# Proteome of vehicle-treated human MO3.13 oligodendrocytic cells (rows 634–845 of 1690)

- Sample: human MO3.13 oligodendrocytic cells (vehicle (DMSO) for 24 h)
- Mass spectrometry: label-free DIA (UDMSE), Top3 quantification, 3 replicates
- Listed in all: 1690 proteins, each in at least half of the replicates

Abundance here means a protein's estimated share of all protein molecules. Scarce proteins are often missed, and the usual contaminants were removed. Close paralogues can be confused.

- Insulin-like growth factor 2 mRNA-binding protein 3 (IGF2BP3) [O00425] [0.029%]
- Aldehyde dehydrogenase X, mitochondrial (ALDH1B1) [P30837] [0.029%]
- NAD(P)H dehydrogenase [quinone] 1 (NQO1) [P15559] [0.029%]
- Leucine zipper protein 2 (LUZP2) [Q86TE4] [0.029%]
- E3 SUMO-protein ligase RanBP2 (RANBP2) [P49792] [0.029%]
- Small ribosomal subunit protein uS15 (RPS13) [P62277] [0.029%]
- Splicing factor 3B subunit 4 (SF3B4) [Q15427] [0.029%]
- Cleavage and polyadenylation specificity factor subunit 6 (CPSF6) [Q16630] [0.029%]
- NSFL1 cofactor p47 (NSFL1C) [Q9UNZ2] [0.029%]
- Caspase-3 (CASP3/CASP6) [P42574] [0.029%]
- Fibronectin (FN1) [P02751] [0.028%]
- Vascular endothelial growth factor receptor 1 (FLT1/PDGFRB/FLT3/…) [P17948] [0.028%]
- Golgi-specific brefeldin A-resistance guanine nucleotide exchange factor 1 (GBF1) [Q92538] [0.028%]
- Protein arginine N-methyltransferase 1 (PRMT1/PRMT8) [Q99873] [0.028%]
- S-formylglutathione hydrolase (ESD) [P10768] [0.028%]
- Condensin complex subunit 1 (NCAPD2) [Q15021] [0.028%]
- Proteasome subunit alpha type-3 (PSMA3) [P25788] [0.028%]
- Signal peptide peptidase (HM13) [Q8TCT9] [0.028%]
- Uroporphyrinogen decarboxylase (UROD) [P06132] [0.027%]
- Lanosterol synthase (LSS) [P48449] [0.027%]
- Glucose-6-phosphate isomerase (GPI/SIX5) [P06744] [0.027%]
- Bcl-2-associated transcription factor 1 (BCLAF1) [Q9NYF8] [0.027%]
- Clathrin heavy chain 2 (CLTCL1) [P53675] [0.027%]
- Nuclear cap-binding protein subunit 1 (NCBP1) [Q09161] [0.027%]
- Cytotoxic granule associated RNA binding protein TIA1 (TIA1) [P31483] [0.027%]
- CASP8-associated protein 2 (CASP8AP2) [Q9UKL3] [0.027%]
- Small ribosomal subunit protein uS7 (RPS5) [P46782] [0.027%]
- Large ribosomal subunit protein eL28 (RPL28) [P46779] [0.027%]
- Proteasome subunit beta type-7 (PSMB7) [Q99436] [0.027%]
- Large ribosomal subunit protein uL6 (RPL9) [P32969] [0.027%]
- Myc box-dependent-interacting protein 1 (BIN1/BIN2) [O00499] [0.027%]
- Bifunctional methylenetetrahydrofolate dehydrogenase/cyclohydrolase, mitochondrial (MTHFD2) [P13995] [0.027%]
- Splicing factor 1 (SF1) [Q15637] [0.027%]
- Jupiter microtubule associated homolog 2 (JPT2) [Q9H910] [0.027%]
- ATP-dependent RNA helicase DDX42 (DDX42) [Q86XP3] [0.027%]
- PDZ and LIM domain protein 3 (PDLIM3) [Q53GG5] [0.027%]
- U3 small nucleolar RNA-associated protein 6 homolog (UTP6) [Q9NYH9] [0.027%]
- Inositol-3-phosphate synthase 1 (ISYNA1) [Q9NPH2] [0.027%]
- TATA-binding protein-associated factor 2N (TAF15) [Q92804] [0.027%]
- Delta-sarcoglycan (SGCD) [Q92629] [0.027%]
- NADPH--cytochrome P450 reductase (POR) [P16435] [0.027%]
- 2',3'-cyclic-nucleotide 3'-phosphodiesterase (CNP) [P09543] [0.027%]
- Calpain-1 catalytic subunit (CAPN1) [P07384] [0.027%]
- Aldehyde dehydrogenase, mitochondrial (ALDH2) [P05091] [0.026%]
- Eukaryotic translation initiation factor 2 subunit 1 (EIF2S1) [P05198] [0.026%]
- Eukaryotic initiation factor 4A-II (EIF4A2) [Q14240] [0.026%]
- High mobility group protein B2 (HMGB2) [P26583] [0.026%]
- Gamma-enolase (ENO2) [P09104] [0.026%]
- ATP synthase peripheral stalk subunit OSCP, mitochondrial (ATP5PO) [P48047] [0.026%]
- DnaJ homolog subfamily C member 7 (DNAJC7) [Q99615] [0.026%]
- Ubiquitin-associated protein 2-like (UBAP2L) [Q14157] [0.026%]
- Golgi integral membrane protein 4 (GOLIM4) [O00461] [0.026%]
- Myosin-14 (MYH14) [Q7Z406] [0.026%]
- Cytosolic acyl coenzyme A thioester hydrolase (ACOT7) [O00154] [0.026%]
- Pyruvate dehydrogenase E1 component subunit beta, mitochondrial (PDHB) [P11177] [0.026%]
- Transmembrane protein 131-like (TMEM131L) [A2VDJ0] [0.026%]
- Malectin (MLEC) [Q14165] [0.026%]
- Bifunctional 3'-phosphoadenosine 5'-phosphosulfate synthase 1 (PAPSS1/PAPSS2) [O43252] [0.026%]
- Spectrin beta chain, non-erythrocytic 4 (SPTBN4) [Q9H254] [0.026%]
- Band 4.1-like protein 2 (EPB41L2) [O43491] [0.026%]
- Guanine nucleotide-binding protein G(i) subunit alpha-2 (GNAI2/GNAT1/GNAT2) [P04899] [0.026%]
- Structural maintenance of chromosomes protein 4 (SMC4) [Q9NTJ3] [0.026%]
- Mitochondrial inner membrane m-AAA protease component AFG3L2 (AFG3L2) [Q9Y4W6] [0.026%]
- Dynamin-like GTPase OPA1, mitochondrial (OPA1) [O60313] [0.025%]
- DBIRD complex subunit ZNF326 (ZNF326) [Q5BKZ1] [0.025%]
- Large ribosomal subunit protein uL13 (RPL13A) [P40429] [0.025%]
- Eukaryotic translation initiation factor 2 subunit 2 (EIF2S2) [P20042] [0.025%]
- Puromycin-sensitive aminopeptidase (NPEPPS) [P55786] [0.025%]
- Cold shock domain-containing protein E1 (CSDE1) [O75534] [0.025%]
- FACT complex subunit SPT16 (SUPT16H) [Q9Y5B9] [0.025%]
- Sideroflexin-1 (SFXN1) [Q9H9B4] [0.025%]
- Lupus La protein (SSB) [P05455] [0.025%]
- Large ribosomal subunit protein eL15 (RPL15) [P61313] [0.025%]
- Small ribosomal subunit protein uS17 (RPS11) [P62280] [0.025%]
- Myosin-11 (MYH11) [P35749] [0.025%]
- NAD(P) transhydrogenase, mitochondrial (NNT) [Q13423] [0.025%]
- FACT complex subunit SSRP1 (SSRP1) [Q08945] [0.025%]
- Bystin (BYSL) [Q13895] [0.025%]
- Protein piccolo (PCLO) [Q9Y6V0] [0.024%]
- Mitochondrial import receptor subunit TOM70 (TOMM70) [O94826] [0.024%]
- Endoplasmic reticulum aminopeptidase 1 (ERAP1) [Q9NZ08] [0.024%]
- Serine/threonine-protein phosphatase 2A catalytic subunit alpha isoform (PPP2CA) [P67775] [0.024%]
- Zinc finger CCCH-type antiviral protein 1 (ZC3HAV1) [Q7Z2W4] [0.024%]
- Coiled-coil domain-containing protein 124 (CCDC124) [Q96CT7] [0.024%]
- MICOS complex subunit MIC19 (CHCHD3) [Q9NX63] [0.024%]
- Large ribosomal subunit protein eL24 (RPL24) [P83731] [0.024%]
- Prenylcysteine oxidase 1 (PCYOX1) [Q9UHG3] [0.024%]
- Nuclear pore membrane glycoprotein 210 (NUP210) [Q8TEM1] [0.024%]
- Transcription elongation factor A protein 2 (TCEA2) [Q15560] [0.024%]
- GTPase NRas (NRAS) [P01111] [0.023%]
- Eukaryotic translation initiation factor 4 gamma 2 (EIF4G2) [P78344] [0.023%]
- Tumor protein D54 (TPD52L2) [O43399] [0.023%]
- DNA (cytosine-5)-methyltransferase 1 (DNMT1) [P26358] [0.023%]
- Drebrin-like protein (DBNL) [Q9UJU6] [0.023%]
- Ribosome maturation protein SBDS (SBDS) [Q9Y3A5] [0.023%]
- Large ribosomal subunit protein eL18 (RPL18) [Q07020] [0.023%]
- Chromatin target of PRMT1 protein (CHTOP) [Q9Y3Y2] [0.023%]
- Tubulin beta-1 chain (TUBB1) [Q9H4B7] [0.023%]
- Insulin-like growth factor 2 mRNA-binding protein 2 (IGF2BP2) [Q9Y6M1] [0.023%]
- Ubiquitin carboxyl-terminal hydrolase isozyme L1 (UCHL1) [P09936] [0.023%]
- ATP-dependent RNA helicase DDX18 (DDX18) [Q9NVP1] [0.023%]
- Histone H3.2 (H3C15) [Q71DI3] [0.023%]
- GDP-L-fucose synthase (GFUS) [Q13630] [0.023%]
- ATP-dependent RNA helicase DHX30 (DHX30) [Q7L2E3] [0.022%]
- Ubiquitin carboxyl-terminal hydrolase 11 (USP11) [P51784] [0.022%]
- Scaffold protein ILK (ILK) [Q13418] [0.022%]
- eIF5-mimic protein 2 (BZW1) [Q7L1Q6] [0.022%]
- Enhancer of mRNA-decapping protein 4 (EDC4) [Q6P2E9] [0.022%]
- RNA-splicing ligase RtcB homolog (RTCB) [Q9Y3I0] [0.022%]
- Surfeit locus protein 4 (SURF4) [O15260] [0.022%]
- Very-long-chain 3-oxoacyl-CoA reductase (HSD17B12) [Q53GQ0] [0.022%]
- AP-1 complex subunit gamma-1 (AP1G1) [O43747] [0.022%]
- Switch-associated protein 70 (SWAP70) [Q9UH65] [0.022%]
- Prolyl 3-hydroxylase 1 (P3H1) [Q32P28] [0.022%]
- Small ribosomal subunit protein eS12 (RPS12) [P25398] [0.022%]
- Ras GTPase-activating protein-binding protein 2 (G3BP2) [Q9UN86] [0.022%]
- TOG array regulator of axonemal microtubules protein 2 (TOGARAM2) [Q6ZUX3] [0.022%]
- ATPase family AAA domain-containing protein 3B (ATAD3B) [Q5T9A4] [0.022%]
- RNA-binding protein FXR2 (FXR2/FMR1) [P51116] [0.022%]
- Fermitin family homolog 2 (FERMT2) [Q96AC1] [0.022%]
- Phosphoenolpyruvate carboxykinase [GTP], mitochondrial (PCK2) [Q16822] [0.022%]
- Glycogen [starch] synthase, liver (GYS2) [P54840] [0.022%]
- V-type proton ATPase subunit H (ATP6V1H) [Q9UI12] [0.022%]
- Spindle assembly abnormal protein 6 homolog (SASS6) [Q6UVJ0] [0.022%]
- Acetyl-CoA acetyltransferase, mitochondrial (ACAT1) [P24752] [0.022%]
- Abnormal spindle-like microcephaly-associated protein (ASPM) [Q8IZT6] [0.021%]
- Polypyrimidine tract-binding protein 2 (PTBP2) [Q9UKA9] [0.021%]
- Ribosomal RNA processing protein 1 homolog B (RRP1B) [Q14684] [0.021%]
- Serine/threonine-protein kinase MRCK beta (CDC42BPB) [Q9Y5S2] [0.021%]
- Cofilin-2 (CFL2) [Q9Y281] [0.021%]
- Endoplasmic reticulum resident protein 44 (ERP44) [Q9BS26] [0.021%]
- Histone acetyltransferase type B catalytic subunit (HAT1) [O14929] [0.021%]
- Structural maintenance of chromosomes protein 3 (SMC3) [Q9UQE7] [0.021%]
- Kinesin heavy chain isoform 5A (KIF5A) [Q12840] [0.021%]
- Opioid growth factor receptor (OGFR) [Q9NZT2] [0.021%]
- Isoleucine--tRNA ligase, mitochondrial (IARS2) [Q9NSE4] [0.021%]
- Protein FAM98B (FAM98B) [Q52LJ0] [0.021%]
- 7-dehydrocholesterol reductase (DHCR7) [Q9UBM7] [0.021%]
- Polyadenylate-binding protein 1-like (PABPC1L) [Q4VXU2] [0.021%]
- Host cell factor 1 (HCFC1) [P51610] [0.021%]
- Apoptosis-inducing factor 1, mitochondrial (AIFM1) [O95831] [0.021%]
- Chromodomain-helicase-DNA-binding protein 4 (CHD4) [Q14839] [0.021%]
- Peptidyl-prolyl cis-trans isomerase FKBP8 (FKBP8) [Q14318] [0.021%]
- Ras-related protein Rab-33B (RAB33B) [Q9H082] [0.021%]
- Serine/threonine-protein phosphatase 4 catalytic subunit (PPP4C) [P60510] [0.021%]
- Single-minded homolog 2 (SIM2) [Q14190] [0.02%]
- Leucine--tRNA ligase, cytoplasmic (LARS1) [Q9P2J5] [0.02%]
- Protocadherin Fat 4 (FAT4) [Q6V0I7] [0.02%]
- Transformer-2 protein homolog alpha (TRA2A) [Q13595] [0.02%]
- UMP-CMP kinase (CMPK1) [P30085] [0.02%]
- Ribosomal L1 domain-containing protein 1 (RSL1D1) [O76021] [0.02%]
- Flotillin-1 (FLOT1) [O75955] [0.02%]
- Protein CDV3 homolog (CDV3) [Q9UKY7] [0.02%]
- Protein tweety homolog 2 (TTYH2) [Q9BSA4] [0.02%]
- Probable ATP-dependent RNA helicase DDX27 (DDX27) [Q96GQ7] [0.02%]
- 14-3-3 protein eta (YWHAH) [Q04917] [0.02%]
- Fanconi anemia group M protein (FANCM) [Q8IYD8] [0.02%]
- Cytoplasmic dynein 1 light intermediate chain 2 (DYNC1LI2) [O43237] [0.02%]
- H/ACA ribonucleoprotein complex subunit DKC1 (DKC1) [O60832] [0.02%]
- Ras-related protein Rab-2A (RAB2A/RAB2B) [P61019] [0.02%]
- Tumor necrosis factor receptor superfamily member 16 (NGFR) [P08138] [0.02%]
- Ras-related protein Rab-10 (RAB10) [P61026] [0.02%]
- Ras-related protein Rab-40A-like (RAB40AL) [P0C0E4] [0.02%]
- Elongation factor G, mitochondrial (GFM1) [Q96RP9] [0.02%]
- Nuclear protein localization protein 4 homolog (NPLOC4) [Q8TAT6] [0.02%]
- Serine/threonine-protein phosphatase PGAM5, mitochondrial (PGAM5) [Q96HS1] [0.02%]
- Electron transfer flavoprotein subunit beta (ETFB) [P38117] [0.02%]
- SUMO-activating enzyme subunit 1 (SAE1) [Q9UBE0] [0.02%]
- Endophilin-A2 (SH3GL1) [Q99961] [0.02%]
- Fumarate hydratase, mitochondrial (FH) [P07954] [0.02%]
- Probable ATP-dependent RNA helicase DDX6 (DDX6) [P26196] [0.019%]
- DNA topoisomerase 2-alpha (TOP2A) [P11388] [0.019%]
- Coatomer subunit gamma-2 (COPG2) [Q9UBF2] [0.019%]
- Ubiquitin carboxyl-terminal hydrolase 10 (USP10) [Q14694] [0.019%]
- 2',5'-phosphodiesterase 12 (PDE12) [Q6L8Q7] [0.019%]
- RNA-binding protein 4 (RBM4) [Q9BWF3] [0.019%]
- Cofilin-1 (CFL1) [P23528] [0.019%]
- Protein phosphatase 3 catalytic subunit alpha (PPP3CA/PPP3CB) [Q08209] [0.019%]
- Lactoylglutathione lyase (GLO1) [Q04760] [0.019%]
- WD repeat-containing protein 43 (WDR43) [Q15061] [0.019%]
- Importin-7 (IPO7) [O95373] [0.019%]
- Cysteine--tRNA ligase, cytoplasmic (CARS1) [P49589] [0.019%]
- Cilia- and flagella-associated protein 74 (CFAP74) [Q9C0B2] [0.019%]
- 26S proteasome non-ATPase regulatory subunit 12 (PSMD12) [O00232] [0.019%]
- Translocon-associated protein subunit gamma (SSR3) [Q9UNL2] [0.019%]
- L-aminoadipate-semialdehyde dehydrogenase-phosphopantetheinyl transferase (AASDHPPT) [Q9NRN7] [0.019%]
- Alcohol dehydrogenase class-3 (ADH5) [P11766] [0.018%]
- Single-stranded DNA-binding protein, mitochondrial (SSBP1) [Q04837] [0.018%]
- A-kinase anchor protein 8 (AKAP8) [O43823] [0.018%]
- Unconventional myosin-XVIIIb (MYO18B) [Q8IUG5] [0.018%]
- 26S proteasome non-ATPase regulatory subunit 11 (PSMD11) [O00231] [0.018%]
- GPN-loop GTPase 1 (GPN1) [Q9HCN4] [0.018%]
- Exosome complex component RRP45 (EXOSC9) [Q06265] [0.018%]
- Cyclin-dependent kinase 1 (CDK1) [P06493] [0.018%]
- Trifunctional purine biosynthetic protein adenosine-3 (GART) [P22102] [0.018%]
- Nicotinate-nucleotide pyrophosphorylase [carboxylating] (QPRT) [Q15274] [0.018%]
- Proliferation-associated protein 2G4 (PA2G4) [Q9UQ80] [0.018%]
- Scaffold attachment factor B2 (SAFB2) [Q14151] [0.018%]
- Adenylate kinase isoenzyme 1 (AK1) [P00568] [0.018%]
- Microtubule-associated protein 1B (MAP1B) [P46821] [0.018%]
- Protein Red (IK) [Q13123] [0.018%]
- ATP-dependent clpX-like chaperone, mitochondrial (CLPX) [O76031] [0.018%]
- Large ribosomal subunit protein uL2 (RPL8) [P62917] [0.018%]
- Prolyl 3-hydroxylase 2 (P3H2) [Q8IVL5] [0.018%]
- Serine-rich single-pass membrane protein 1 (SSMEM1) [Q8WWF3] [0.018%]
- 26S proteasome regulatory subunit 10B (PSMC6) [P62333] [0.018%]
- Keratin, type II cytoskeletal 8 (KRT8) [P05787] [0.018%]
- Hexokinase HKDC1 (HKDC1) [Q2TB90] [0.018%]
- Aspartyl/asparaginyl beta-hydroxylase (ASPH) [Q12797] [0.017%]
- Putative ribosomal protein eS10-like (RPS10P5/RPS10) [Q9NQ39] [0.017%]
- 2-oxoglutarate dehydrogenase complex component E1 (OGDH) [Q02218] [0.017%]
- Junctional adhesion molecule C (JAM3) [Q9BX67] [0.017%]